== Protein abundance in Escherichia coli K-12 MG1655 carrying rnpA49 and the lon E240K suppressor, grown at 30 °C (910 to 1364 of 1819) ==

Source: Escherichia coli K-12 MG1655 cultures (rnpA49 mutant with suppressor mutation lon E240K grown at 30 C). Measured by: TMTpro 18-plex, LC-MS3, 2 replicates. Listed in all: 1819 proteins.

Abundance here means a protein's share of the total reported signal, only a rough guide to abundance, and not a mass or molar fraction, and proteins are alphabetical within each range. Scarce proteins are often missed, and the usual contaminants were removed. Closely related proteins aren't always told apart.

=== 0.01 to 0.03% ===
• HTH-type transcriptional activator AaeR (aaeR)
• Probable acrylyl-CoA reductase AcuI (acuI)
• Putative aga operon transcriptional repressor (agaR)
• Glutamate-pyruvate aminotransferase AlaC (alaC)
• DNA-3-methyladenine glycosylase 2 (alkA)
• D-allose-binding periplasmic protein (alsB)
• N-acetylmuramoyl-L-alanine amidase AmiA (amiA)
• N-acetylmuramoyl-L-alanine amidase AmiB (amiB)
• N-acetylmuramoyl-L-alanine amidase AmiC (amiC)
• AMP nucleosidase (amn)
• L-asparaginase 2 (ansB)
• L-arabinose-binding periplasmic protein (araF)
• Acetylornithine deacetylase (argE)
• Argininosuccinate lyase (argH)
• Phospho-2-dehydro-3-deoxyheptonate aldolase, Trp-sensitive (aroH)
• Regulatory protein AsnC (asnC)
• N-succinylarginine dihydrolase (astB)
• High-affinity choline transport protein (betT)
• Multiple stress resistance protein BhsA (bhsA)
• Corrinoid adenosyltransferase (btuR)
• Mannosyl-3-phosphoglycerate phosphatase (BWG_1759)
• Cytochrome c-type biogenesis protein CcmE (ccmE)
• Cyclopropane-fatty-acyl-phospholipid synthase (cfa)
• ATP-dependent Clp protease proteolytic subunit (clpP)
• Phosphopantetheine adenylyltransferase (coaD)
• Prophage repressor CohE (cohE)
• 3',5'-cyclic adenosine monophosphate phosphodiesterase CpdA (cpdA)
• Sensor histidine kinase CpxA (cpxA)
• Sulfur acceptor protein CsdE (csdE)
• HTH-type transcriptional repressor CsqR (csqR)
• Peptide transporter CstA (cstA)
• Transcriptional regulatory protein CusR (cusR)
• Adenylate cyclase (cyaA)
• D-serine/D-alanine/glycine transporter (cycA)
• Cytochrome bd-I ubiquinol oxidase subunit 2 (cydB)
• HTH-type transcriptional regulator CynR (cynR)
• Siroheme synthase (cysG)
• Sulfate adenylyltransferase subunit 1 (cysN)
• Alanine racemase, catabolic (dadX)
• dCTP deaminase (dcd)
• DNA-cytosine methyltransferase (dcm)
• C4-dicarboxylate transport protein (dctA)
• Probable D,D-dipeptide-binding periplasmic protein DdpA (ddpA)
• Peptide deformylase (def)
• Serine endoprotease DegS (degS)
• Probable diguanylate cyclase DgcE (dgcE)
• PEP-dependent dihydroxyacetone kinase, phosphoryl donor subunit DhaM (dhaM)
• ATP-dependent DNA helicase DinG (dinG)
• Dipeptide transport ATP-binding protein DppD (dppD)
• D-serine dehydratase (dsdA)
• D-aminoacyl-tRNA deacylase (dtd)
• tRNA-dihydrouridine(16) synthase (dusC)
• HTH-type transcriptional regulator EbgR (ebgR)
• Phosphogluconate dehydratase (edd)
• Deferrochelatase (efeB)
• Elongation factor P--(R)-beta-lysine ligase (epmA)
• L-lysine 2,3-aminomutase (epmB)
• Probable L,D-transpeptidase ErfK/SrfK (erfK)
• Probable acyltransferase FabY (fabY)
• Long-chain-fatty-acid--CoA ligase (fadD)
• 2,4-dienoyl-CoA reductase [(2E)-enoyl-CoA-producing] (fadH)
• Fatty acid oxidation complex subunit alpha (fadJ)
• Protein FdhE (fdhE)
• Phenylacetaldehyde dehydrogenase (feaB)
• Fe(3+) dicitrate transport ATP-binding protein FecE (fecE)
• Fe(2+) transport protein A (feoA)
• Flagellar regulator flk (flk)
• Methionyl-tRNA formyltransferase (fmt)
• Dihydrofolate reductase (folA)
• Dihydrofolate synthase/folylpolyglutamate synthase (folC)
• Fumarate reductase iron-sulfur subunit (frdB)
• Cell division ATP-binding protein FtsE (ftsE)
• Cell division protein FtsL (ftsL)
• Cell division protein FtsP (ftsP)
• UDP-glucose 4-epimerase (galE)
• Galactokinase (galK)
• Galactose-1-phosphate uridylyltransferase (galT)
• PTS system galactitol-specific EIIA component (gatA)
• PTS system galactitol-specific EIIB component (gatB)
• Glyoxylate/hydroxypyruvate reductase A (ghrA)
• Guanine/hypoxanthine permease GhxP (ghxP)
• Glutarate 2-hydroxylase (glaH)
• Glycerol dehydrogenase (gldA)
• 1,4-alpha-glucan branching enzyme GlgB (glgB)
• Glucokinase (glk)
• DNA-binding transcriptional regulator NtrC (glnG)
• Glutamine transport ATP-binding protein GlnQ (glnQ)
• Hydroxyacylglutathione hydrolase GloC (gloC)
• Glutaminase 1 (glsA1)
• Glutaminase 2 (glsA2)
• Glutamate/aspartate import ATP-binding protein GltL (gltL)
• L-glyceraldehyde 3-phosphate reductase (gpr)
• Bifunctional glutathionylspermidine synthetase/amidase (gss)
• Glutathione S-transferase GstB (gstB)
• Glucarate dehydratase (gudD)
• DnaA regulatory inactivator Hda (hda)
• Porphobilinogen deaminase (hemC)
• Protoporphyrinogen IX dehydrogenase [quinone] (hemG)
• Oxygen-independent coproporphyrinogen III oxidase (hemN)
• High frequency lysogenization protein HflD (hflD)
• Hemolysin expression-modulating protein Hha (hha)
• DNA polymerase III subunit chi (holC)
• DNA polymerase III subunit theta (holE)
• Heat shock protein 15 (hslR)
• Protease HtpX (htpX)
• Small heat shock protein IbpA (ibpA)
• Isopentenyl-diphosphate Delta-isomerase (idi)
• L-threonine dehydratase biosynthetic IlvA (ilvA)
• Branched-chain-amino-acid aminotransferase (ilvE)
• Transposase InsC for insertion element IS2H (insC4)
• Transposase InsE for insertion sequence IS3fA (insE6)
• Prophage integrase IntS (intS)
• 2-isopropylmalate synthase (leuA)
• 3-isopropylmalate dehydratase large subunit (leuC)
• L-2-hydroxyglutarate dehydrogenase (lhgD)
• Apolipoprotein N-acyltransferase (lnt)
• Metalloprotease LoiP (loiP)
• Lipoprotein-releasing system transmembrane protein LolC (lolC)
• Lipopolysaccharide export system permease protein LptG (lptG)
• LPS-assembly lipoprotein LptM (lptM)
• UDP-3-O-acyl-N-acetylglucosamine deacetylase (lpxC)
• Lipid A biosynthesis myristoyltransferase (lpxM)
• Autoinducer 2-binding protein LsrB (lsrB)
• (4S)-4-hydroxy-5-phosphonooxypentane-2,3-dione isomerase (lsrG)
• Transcriptional regulator LsrR (lsrR)
• Periplasmic alpha-amylase (malS)
• HTH-type transcriptional regulator MalT (malT)
• PTS system mannose-specific EIID component (manZ)
• Macrodomain Ter protein (matP)
• Multidrug resistance protein MdtA (mdtA)
• Multidrug resistance protein MdtK (mdtK)
• Cystathionine beta-lyase MetC (metC)
• tRNA dimethylallyltransferase (miaA)
• Intermembrane phospholipid transport system lipoprotein MlaA (mlaA)
• DNA-binding transcriptional repressor Mlc (mlc)
• Membrane-bound lytic murein transglycosylase B (mltB)
• tRNA 5-methylaminomethyl-2-thiouridine biosynthesis bifunctional protein MnmC (mnmC)
• Molybdenum cofactor biosynthesis protein B (moaB)
• Cyclic pyranopterin monophosphate synthase (moaC)
• Molybdenum import ATP-binding protein ModC (modC)
• Transcriptional repressor MprA (mprA)
• Malate:quinone oxidoreductase (mqo)
• Type IV methyl-directed restriction enzyme EcoKMrr (mrr)
• Miniconductance mechanosensitive channel MscM (mscM)
• Small-conductance mechanosensitive channel (mscS)
• Peptide methionine sulfoxide reductase MsrA (msrA)
• G/U mismatch-specific DNA glycosylase (mug)
• UDP-N-acetylenolpyruvoylglucosamine reductase (murB)
• N-acetylmuramic acid 6-phosphate etherase (murQ)
• Nicotinate-nucleotide pyrophosphorylase [carboxylating] (nadC)
• N-acetylglucosamine-6-phosphate deacetylase (nagA)
• Ribonucleotide monophosphatase NagD (nagD)
• HTH-type transcriptional repressor NanR (nanR)
• Periplasmic nitrate reductase (napA)
• Nitrate/nitrite sensor protein NarX (narX)
• Nucleoside diphosphate kinase (ndk)
• Bacteriophage adsorption protein A (nfrA)
• Nickel-binding periplasmic protein (nikA)
• Lipoprotein NlpE (nlpE)
• Anaerobic ribonucleoside-triphosphate reductase (nrdD)
• Ribonucleoside-diphosphate reductase 2 subunit beta (nrdF)
• Transcriptional repressor NrdR (nrdR)
• Dihydroneopterin triphosphate diphosphatase (nudB)
• NAD-capped RNA hydrolase NudC (nudC)
• NADH-quinone oxidoreductase subunit B (nuoB)
• NADH-quinone oxidoreductase subunit L (nuoL)
• Nucleoside permease NupC (nupC)
• Oligopeptide transport system permease protein OppB (oppB)
• DNA-binding transcriptional dual regulator OxyR (oxyR)
• Phenylacetic acid degradation protein PaaY (paaY)
• 3-methyl-2-oxobutanoate hydroxymethyltransferase (panB)
• Aldehyde oxidoreductase molybdenum-binding subunit PaoC (paoC)
• Protein-L-isoaspartate O-methyltransferase (pcm)
• 4-hydroxythreonine-4-phosphate dehydrogenase (pdxA)
• Pyridoxal kinase PdxY (pdxY)
• CDP-diacylglycerol--glycerol-3-phosphate 3-phosphatidyltransferase (pgsA)
• Phosphate-specific transport system accessory protein PhoU (phoU)
• Lysophospholipase L2 (pldB)
• Inhibitor of g-type lysozyme (pliG)
• 1-acyl-sn-glycerol-3-phosphate acyltransferase (plsC)
• Spermidine/putrescine transport system permease protein PotB (potB)
• Putrescine-binding periplasmic protein PotF (potF)
• Exopolyphosphatase (ppx)
• Ribosomal protein L11 methyltransferase (prmA)
• 2-methylcitrate dehydratase (prpD)
• Phosphoribosylamine--glycine ligase (purD)
• Phosphoribosylglycinamide formyltransferase (purN)
• Sodium/proline symporter (putP)
• HTH-type transcriptional regulator PuuR (puuR)
• 7-cyano-7-deazaguanine synthase (queC)
• Regulatory ATPase RavA (ravA)
• Probable pyridine nucleotide-disulfide oxidoreductase RclA (rclA)
• Sensor histidine kinase RcsC (rcsC)
• Outer membrane lipoprotein RcsF (rcsF)
• Ribosomal RNA dihydrouridine synthase (rdsA)
• RecBCD enzyme subunit RecB (recB)
• RecBCD enzyme subunit RecC (recC)
• [Ribosomal protein uS5]-alanine N-acetyltransferase (rimJ)
• 23S rRNA (guanine(745)-N(1))-methyltransferase (rlmA)
• Ribosomal RNA large subunit methyltransferase E (rlmE)
• Ribonuclease I (rna)
• Ribonuclease D (rnd)
• Ribulose-phosphate 3-epimerase (rpe)
• Large ribosomal subunit protein uL29 (rpmC)
• Ribosomal RNA small subunit methyltransferase B (rsmB)
• Ribosomal RNA small subunit methyltransferase F (rsmF)
• Transcriptional regulatory protein RstA (rstA)
• Ion-translocating oxidoreductase complex subunit B (rsxB)
• Ion-translocating oxidoreductase complex subunit E (rsxE)
• Holliday junction branch migration complex subunit RuvB (ruvB)
• Succinate semialdehyde dehydrogenase [NAD(P)+] Sad (sad)
• Putrescine export system ATP-binding protein SapD (sapD)
• DNA gyrase inhibitor (sbmC)
• Sulfate-binding protein (sbp)
• Succinate dehydrogenase iron-sulfur subunit (sdhB)
• Stress response kinase A (srkA)
• Glucitol operon repressor (srlR)
• Protein SseB (sseB)
• Cysteine desulfurase (sufS)
• Toxin-antitoxin biofilm protein TabA (tabA)
• Translocation and assembly module subunit TamA (tamA)
• tRNA threonylcarbamoyladenosine dehydratase (tcdA)
• L-cystine transport system ATP-binding protein TcyN (tcyN)
• Hydroxyethylthiazole kinase (thiM)
• Threonine/serine transporter ThrP (thrP)
• Thymidylate synthase (thyA)
• Trehalose-6-phosphate hydrolase (treC)
• tRNA (guanosine(18)-2'-O)-methyltransferase (trmH)
• tRNA (cytidine(34)-2'-O)-methyltransferase (trmL)
• Tryptophan biosynthesis protein TrpCF (trpC)
• Thioredoxin 2 (trxC)
• T-protein (tyrA)
• Flavin prenyltransferase UbiX (ubiX)
• Oxidoreductase UcpA (ucpA)
• HTH-type transcriptional regulator UidR (uidR)
• Uracil permease (uraA)
• Universal stress protein A (uspA)
• Response regulator UvrY (uvrY)
• Altronate dehydratase (uxaA)
• 3-deoxy-D-manno-octulosonic acid transferase (waaA)
• Lipopolysaccharide heptosyltransferase 1 (waaC)
• Lipopolysaccharide heptosyltransferase 2 (waaF)
• Lipopolysaccharide glucosyltransferase WaaO (waaO)
• Lipopolysaccharide core biosynthesis protein WaaS (waaS)
• Putative lipopolysaccharide biosynthesis O-acetyl transferase WbbJ (wbbJ)
• Putative glutamine amidotransferase YafJ (yafJ)
• Putative L,D-transpeptidase YafK (yafK)
• 1-deoxyxylulose-5-phosphate synthase YajO (yajO)
• Cys-tRNA(Pro)/Cys-tRNA(Cys) deacylase YbaK (ybaK)
• Putative cation/proton antiporter YbaL (ybaL)
• Uncharacterized zinc-type alcohol dehydrogenase-like protein YbdR (ybdR)
• Pyridoxal phosphate phosphatase YbhA (ybhA)
• UPF0098 protein YbhB (ybhB)
• Uncharacterized protein YbiB (ybiB)
• Probable L,D-transpeptidase YbiS (ybiS)
• Putative transport protein YbjL (ybjL)
• Probable L,D-transpeptidase YcbB (ycbB)
• Inner membrane protein YccS (yccS)
• Probable phosphatase YcdX (ycdX)
• UPF0502 protein YceH (yceH)
• Putative oxidoreductase YceM (yceM)
• Protein YcgL (ycgL)
• Oxaloacetate tautomerase YcgM (ycgM)
• UPF0162 protein YchA (ychA)
• Uncharacterized oxidoreductase YciK (yciK)
• Uncharacterized protein YciO (yciO)
• Uncharacterized HTH-type transcriptional regulator YcjW (ycjW)
• Uncharacterized protein YcjY (ycjY)
• Protein YdcF (ydcF)
• 2-oxoadipate dioxygenase/decarboxylase (ydcJ)
• Uncharacterized protein YdhS (ydhS)
• UPF0229 protein YeaH (yeaH)
• Uncharacterized protein YeaO (yeaO)
• Inner membrane protein YebE (yebE)
• Protein YebF (yebF)
• Uncharacterized protein YebO (yebO)
• Uncharacterized protein YebY (yebY)
• Uncharacterized lipoprotein YedD (yedD)
• Uncharacterized chaperone protein YegD (yegD)
• Uncharacterized protein YehS (yehS)
• Uncharacterized HTH-type transcriptional regulator YeiE (yeiE)
• Zinc chaperone YeiR (yeiR)
• Uncharacterized Nudix hydrolase YfcD (yfcD)
• Glutathione S-transferase YfcF (yfcF)
• Uncharacterized protein YfeY (yfeY)
• Uncharacterized protein YgaM (ygaM)
• Thiosulfate sulfurtransferase YgaP (ygaP)
• Putative carbamoyltransferase YgeW (ygeW)
• Uncharacterized protein YgeY (ygeY)
• Pyridoxal phosphate homeostasis protein (yggS)
• Probable deoxycholate-binding periplasmic protein YgiS (ygiS)
• Intermembrane phospholipid transporter YhdP (yhdP)
• Uncharacterized protein YibQ (yibQ)
• AsmA family protein YicH (yicH)
• Protein YihD (yihD)
• Protein YiiM (yiiM)
• Uncharacterized protein YiiQ (yiiQ)
• UPF0381 protein YiiS (yiiS)
• Uncharacterized protein YjbD (yjbD)
• Uncharacterized transcriptional regulator YjhU (yjhU)
• Probable ketoamine kinase YniA (yniA)
• Protein YnjB (ynjB)
• Thiosulfate sulfurtransferase YnjE (ynjE)
• Uncharacterized protein YpfJ (ypfJ)
• Inner membrane transport protein YqeG (yqeG)
• NADPH-dependent aldehyde reductase YqhD (yqhD)
• Uncharacterized protein YtfJ (ytfJ)
• Cell division protein ZapB (zapB)
• Cell division protein ZapD (zapD)

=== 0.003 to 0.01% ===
• 1,6-anhydro-N-acetylmuramyl-L-alanine amidase AmpD (ampD)
• L-asparaginase 1 (ansA)
• Bis(5'-nucleosyl)-tetraphosphatase [symmetrical] (apaH)
• Shikimate dehydrogenase (NADP(+)) (aroE)
• N-succinylglutamate 5-semialdehyde dehydrogenase (astD)
• Transcriptional regulatory protein BaeR (baeR)
• Signal transduction histidine-protein kinase BarA (barA)
• HTH-type transcriptional regulator BetI (betI)
• ATP-dependent dethiobiotin synthetase BioD 2 (bioD2)
• Blue light- and temperature-regulated antirepressor BluF (bluF)
• Carbamoyl phosphate synthase small chain (carA)
• Putative cation transport regulator ChaB (chaB)
• Quinone reductase (chrR)
• Cytosine deaminase (codA)
• Cysteine desulfurase CsdA (csdA)
• Multicopper oxidase CueO (cueO)
• HTH-type transcriptional regulator CueR (cueR)
• Sensor histidine kinase CusS (cusS)
• DNA adenine methylase (dam)
• C4-dicarboxylate transporter DcuA (dcuA)
• Protein DedA (dedA)
• Antitoxin DinJ (dinJ)
• Dimethyl sulfoxide reductase DmsA (dmsA)
• Replicative helicase loader DnaC (dnaC)
• Diguanylate cyclase DosC (dosC)
• Dipeptide transport ATP-binding protein DppF (dppF)
• Dipeptide and tripeptide permease B (dtpB)
• tRNA-dihydrouridine synthase B (dusB)
• Kdo(2)-lipid A phosphoethanolamine 7''-transferase (eptB)
• Acyl-coenzyme A dehydrogenase (fadE)
• Fe(2+) transporter FeoB (feoB)
• Ferric enterobactin-binding periplasmic protein FepB (fepB)
• Ferric enterobactin transport ATP-binding protein FepC (fepC)
• Iron(III) enterobactin esterase (fes)
• Probable protein adenylyltransferase Fic (fic)
• Dihydromonapterin reductase (folM)
• Fumarate reductase subunit C (frdC)
• Lactaldehyde reductase (fucO)
• Transcriptional regulator GadE (gadE)
• PTS system galactitol-specific EIIC component (gatC)
• Glyoxylate carboligase (gcl)
• HTH-type transcriptional regulator GgaR (ggaR)
• Glycolate oxidase subunit GlcD (glcD)
• Glycogen synthase (glgA)
• Glycerophosphodiester phosphodiesterase, periplasmic (glpQ)
• Glutamyl-Q tRNA(Asp) synthetase (gluQ)
• Glycerate 3-kinase (glxK)
• HTH-type transcriptional regulator GntR (gntR)
• Transcription elongation factor GreB (greB)
• HTH-type transcriptional regulator HdfR (hdfR)
• Heme chaperone HemW (hemW)
• HTH-type transcriptional regulator HexR (hexR)
• Serine/threonine-protein kinase toxin HipA (hipA)
• Transcriptional regulatory protein HprR (hprR)
• ATP-dependent RNA helicase HrpB (hrpB)
• Hydroxypyruvate isomerase (hyi)
• Acetolactate synthase isozyme 1 large subunit (ilvB)
• Acetolactate synthase isozyme 3 large subunit (ilvI)
• Translation initiation factor IF-1 (infA)
• Transposase InsH for insertion sequence element IS5H (insH6)
• Glutathione-regulated potassium-efflux system protein KefC (kefC)
• Low affinity potassium transport system protein Kup (kup)
• Maltoporin (lamB)
• Lipoprotein-releasing system transmembrane protein LolE (lolE)
• Lipopolysaccharide export system permease protein LptF (lptF)
• Lipid-A-disaccharide synthase (lpxB)
• Lysine-specific permease LysP (lysP)
• 4-alpha-glucanotransferase (malQ)
• HTH-type transcriptional regulator McbR (mcbR)
• Type IV methyl-directed restriction enzyme EcoKMcrB subunit (mcrB)
• Alpha-galactosidase (melA)
• Met repressor (metJ)
• Methionine import ATP-binding protein MetN (metN)
• Divalent metal cation transporter MntH (mntH)
• ABC transporter ATP-binding protein ModF (modF)
• Molybdopterin molybdenumtransferase (moeA)
• Antitoxin MqsA (mqsA)
• Transcriptional regulator MraZ (mraZ)
• DNA mismatch repair protein MutL (mutL)
• 8-oxo-dGTP diphosphatase (mutT)
• Endonuclease 8 (nei)
• Endonuclease V (nfi)
• NADH-quinone oxidoreductase subunit E (nuoE)
• Trehalose-6-phosphate phosphatase (otsB)
• Aspartate 1-decarboxylase (panD)
• Peptidyl-lysine N-acetyltransferase PatZ (patZ)
• Probable cyclic di-GMP phosphodiesterase PdeK (pdeK)
• Pyridoxine 4-dehydrogenase (pdxI)
• Phosphatidylglycerophosphatase B (pgpB)
• Aminoalkylphosphonate N-acetyltransferase (phnO)
• Phosphate regulon sensor protein PhoR (phoR)
• Deoxyribodipyrimidine photo-lyase (phrB)
• Nicotinamide riboside transporter PnuC (pnuC)
• Tautomerase PptA (pptA)
• Phage shock protein B (pspB)
• Amidophosphoribosyltransferase (purF)
• Quinone oxidoreductase 2 (qorB)
• Ribonuclease BN (rbn)
• Single-stranded-DNA-specific exonuclease RecJ (recJ)
• Transcription antitermination protein RfaH (rfaH)
• RNA polymerase sigma factor RpoH (rpoH)
• RNA polymerase sigma-54 factor (rpoN)
• Nucleoid occlusion factor SlmA (slmA)
• Sorbitol-6-phosphate 2-dehydrogenase (srlD)
• Stringent starvation protein B (sspB)
• DNA-binding protein StpA (stpA)
• Iron-sulfur cluster assembly protein SufA (sufA)
• 3'-5' ssDNA/RNA exonuclease TatD (tatD)
• L-cystine transporter TcyP (tcyP)
• Thymidine kinase (tdk)
• PTS system trehalose-specific EIIBC component (treB)
• HTH-type transcriptional regulator TreR (treR)
• HTH-type transcriptional regulator UlaR (ulaR)
• Uxu operon transcriptional regulator (uxuR)
• Lipopolysaccharide core heptose(I) kinase WaaP (waaP)
• dTDP-4-amino-4,6-dideoxygalactose transaminase (wecE)
• TDP-N-acetylfucosamine:lipid II N-acetylfucosaminyltransferase (wecF)
• Uncharacterized protein YaiW (yaiW)
• Sugar phosphatase YbiV (ybiV)
• Uncharacterized protein YbjS (ybjS)
• Ras-like GTPase YcjX (ycjX)
• Probable chaperone-like protein YdbL (ydbL)
• Uncharacterized ABC transporter ATP-binding protein YdcT (ydcT)
• Uncharacterized protein YdhJ (ydhJ)
• Uncharacterized lipoprotein YeaY (yeaY)
• Protein YecM (yecM)
• Protein YeeZ (yeeZ)
• UPF0053 protein YegH (yegH)
• Uncharacterized oxidoreductase YeiQ (yeiQ)
• Inner membrane protein YejM (yejM)
• Phosphodiesterase YfcE (yfcE)
• Uncharacterized protein YfdI (yfdI)
• Protein YffB (yffB)
• Uncharacterized protein YfgD (yfgD)
• Uncharacterized HTH-type transcriptional regulator YgbI (ygbI)
• Uncharacterized protein YggL (yggL)
• Uncharacterized protein YhfZ (yhfZ)
• Uncharacterized protein YhhM (yhhM)
• Quercetin 2,3-dioxygenase (yhhW)
• Uncharacterized protein YidR (yidR)
• Uncharacterized protein YihM (yihM)
• Uncharacterized protein YjdI (yjdI)
• D-xylonate dehydratase YjhG (yjhG)
• Uncharacterized protein YjjU (yjjU)
• Inosine/xanthosine triphosphatase (yjjX)
• Fructose-1-phosphate phosphatase YqaB (yqaB)